== Serum small molecules of healthy pet dogs by negative-mode reversed-phase LC-MS ==

Serum from healthy neutered or spayed pet dogs of several breeds was analysed in negative ionisation mode. These dogs were controls in a study of naturally occurring canine diabetes. Time of collection after a meal was matched to the diabetic dogs as far as possible.

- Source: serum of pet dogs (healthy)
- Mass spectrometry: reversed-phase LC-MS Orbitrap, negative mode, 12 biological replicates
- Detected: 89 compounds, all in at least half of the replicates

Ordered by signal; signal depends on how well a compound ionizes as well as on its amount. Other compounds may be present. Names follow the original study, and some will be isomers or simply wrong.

- Glucose or Fructose
- Lactic acid
- Allantoin
- Tryptophan
- Glutamine
- 2-Hydroxyisobutyric acid
- Pyroglutamic acid
- Hexose
- Citrulline
- Taurocholic acid
- LPC 18:1
- Succinic acid
- Taurine
- Uric acid
- 6-Hydroxyhexanoic acid
- Malic acid
- Kynurenic acid
- 3-Methyl-2-oxovaleric acid
- Histidine
- 3-(2-Hydroxyphenyl)propanoic acid
- Hypoxanthine
- Xanthine
- Tyrosine
- Citric acid
- Carnosine
- Glutamic acid
- Gluconic acid or Gulonolactone
- Pentose
- Taurodeoxycholic acid
- Catechol sulfate
- Threonine or Homoserine
- Glucuronic acid or Glucuronolactone or Galacturonic acid
- Methionine
- Cysteinesulfinic acid
- Glyceric acid
- N-Acetylalanine
- Aspartic acid
- Arachidonic acid
- Glycolic acid
- LPE 18:0
- 3-Hydroxy-3-methylglutaric acid
- LPE 20:4
- Creatine
- S-Sulfocysteine
- Carnitine
- Indoxyl sulfate
- N-Acetylserine
- N-Acetylglycine
- LPE 16:0
- LPE 18:1
- Kynurenine
- Guanosine
- Ferulic acid sulfate
- 4-Hydroxybenzaldehyde
- Citramalic acid
- Valine
- Docosahexaenoic acid
- Linoleic acid
- N-Acetylaspartic acid
- 3-Ureidopropionic acid
- Isoleucine
- 3-Methyladipic acid
- Sulfoacetaldehyde
- N-Acetylleucine
- N-alpha-Acetyllysine
- Sarcosine or beta-Alanine
- Glucaric acid
- LPE 22:6
- N-Formylglycine
- Uracil
- Isocitric acid
- Cysteic acid
- N-Methylglutamic acid
- Cytidine
- N-Acetylglutamic acid
- Tauroursodeoxycholic acid
- LL-2,6-Diaminopimelic acid
- Ascorbic acid
- Azelaic acid
- Nicotinamide
- 3-Hydroxydecanoic acid
- Uridine
- Xanthurenic acid
- Mevalonolactone
- alpha-Linolenic acid
- Catechol
- Caffeic acid
- LPE P-18:1
- Cholic acid

Glucose and lactate stand far above everything else, as expected for blood serum. Below them come allantoin, the main end product of purine breakdown in dogs, together with tryptophan, glutamine and pyroglutamic acid. Taurine-conjugated bile acids are readily detected, matching the dog's reliance on taurine for bile acid conjugation.